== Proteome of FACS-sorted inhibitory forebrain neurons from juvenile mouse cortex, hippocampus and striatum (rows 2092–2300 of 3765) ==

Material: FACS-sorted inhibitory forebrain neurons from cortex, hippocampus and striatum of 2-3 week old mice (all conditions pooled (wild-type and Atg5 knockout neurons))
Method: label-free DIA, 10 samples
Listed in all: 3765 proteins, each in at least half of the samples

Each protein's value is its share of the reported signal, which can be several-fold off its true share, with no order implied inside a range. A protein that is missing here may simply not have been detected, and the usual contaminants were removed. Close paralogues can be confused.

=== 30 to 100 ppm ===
Agpat1
Bpnt1
Cdc42bpb
Cmpk2
Coq9
Ctif
Fam76b
Hnrnph2
Isy1
Ndufa9
Nemf
Nucb2
Padi2
Pqbp1
Psmb8
Rps6ka3
Rwdd4
Slain1
Sympk
Tpmt
Trap1
Wdr82

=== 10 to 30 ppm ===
Abcf3
Abhd10
Acbd5
Acot13
Acot2
Acss1
Aldh3a2
Alg5
Ampd3
Ankrd17
Anks1a
Ap1m1
Ap3b1
Arb2a
Arhgap25
Arhgap27
Arhgap35
Armc1
Atg3
Atp9a
Atxn2
Bod1l
Brsk1
C1qa
Carm1
Cask
Ccdc12
Cdk7
Cenpc
Cept1
Chd8
Chid1
Cops6
Cpox
Cps1
Crat
Crnkl1
Ctps1
Cul4a
Cyp46a1
Ddx3x
Ddx41
Ddx47
Dnaja3
Ebna1bp2
Eef1akmt2
Ehbp1
Ehd3/Ehd1
Eif5a
Elac2
Endod1
Ero1a
Exoc1
Exoc2
Exoc5
Exosc1
Exosc10
Fa2h
Fabp3
Fcgr1
Fhl1
Flot1
Fsd1l
Fut8
Gabbr1
Get4
Ghitm
Gmppb
Gns
Grk2
Gtf3c2
Gtf3c5
Hap1
Hdac6
Hectd1
Hint2
Hnrnpa0
Hspbp1
Impact
Inpp5d
Ints14
Ints3
Iqgap1
Iqsec1
Itga6
Itgb5
Kat7
Kdm3b
Kin
Kpna6
Lgmn
Lyrm4
Lztfl1
Mag
Map2k4
Mapk14
Max
Mob1b/Mob1a
Mpi
Mrps22
Myt1
Nacad
Napb
Ncapd2
Ndrg1
Ndufaf7
Nelfe
Nifk
Nme3
Nosip
Nploc4
Nub1
Numb
Pals2
Paxbp1
Pck2
Pcm1
Pdpk1
Pgm2l1
Pkn1
Plcl1
Plcl2
Plpp3
Pml
Pmm2
Polr2j
Ppp4r2
Prkag1
Pum3
Pus7
Rab31
Rbbp6
Rbfox2
Rbm15b
Rcor2
Recql
Rhob
Rida
Rmdn3
Rnf20
Rpa3
Rpl37a
Rrs1
Rxrb
Sall1
Sap130
Saraf
Sbno1
Scfd1
Sec61a2
Sec62
Serpinb6
Sestd1
Setd1a
Sh3glb2
Shmt1
Slc27a1
Slk
Slmap
Smarcal1
Snrpb
Sort1
Spast
Spryd4
Syn2
Tdrkh
Thoc3
Tmem109
Tmem209
Tmem214
Toe1
Trrap
Ube2e3
Ube2r2
Ufl1
Usp11
Usp39
Usp48
Vax1
Vcl
Vps35l
Wars1
Wdr33
Wdr48
Zc3h4
Zdhhc17
Zscan21